Macaca mulatta GPX1, Glutathione peroxidase [F7GVP7]

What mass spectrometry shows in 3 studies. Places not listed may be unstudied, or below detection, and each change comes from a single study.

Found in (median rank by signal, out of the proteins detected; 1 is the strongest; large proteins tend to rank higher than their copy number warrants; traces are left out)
  liver; rank 260 of 4900 (1 study)
  adrenal gland; rank 340 of 7100 (1 study)
  kidney; rank 310 of 5900 (1 study)
  thyroid gland; rank 360 of 5000 (1 study)
  lung; rank 420 of 6200 (1 study)
  ovary; rank 370 of 4400 (1 study)
  femoral vein; rank 340 of 3300 (1 study)
  femoral artery; rank 350 of 3500 (1 study)
  carotid artery; rank 430 of 4500 (1 study)
  aortic arch; rank 490 of 4800 (1 study)
  pancreas; rank 520 of 5300 (1 study)
  spleen; rank 610 of 6400 (1 study)
  skin of back; rank 700 of 5300 (1 study)
  uterus; rank 710 of 4800 (1 study)
  pituitary gland; rank 880 of 7200 (1 study)
  fallopian tube; rank 840 of 6400 (1 study)
  cecum; rank 900 of 6500 (1 study)
  stomach; rank 920 of 6600 (1 study)
  thymus; rank 940 of 6800 (1 study)
  heart; rank 740 of 3300 (1 study)
  duodenum; rank 1100 of 5900 (1 study)
  facial skin; rank 870 of 3400 (1 study)
  ileocecum; rank 1300 of 5300 (1 study)
  skeletal muscle; rank 820 of 2000 (1 study)
  supramarginal gyrus; rank 1500 of 6200 (1 study)
  superior temporal gyrus; rank 1500 of 6000 (1 study)
  hippocampus; rank 1600 of 5800 (1 study)
  entorhinal cortex; rank 760 of 1300 (1 study)
  frontal pole; rank 1700 of 6000 (1 study)
  hypothalamus; rank 2400 of 6100 (1 study)

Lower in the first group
  water-insoluble vs water-soluble fraction, old [lens nucleus of female rhesus macaques]: 3.9× (n=4)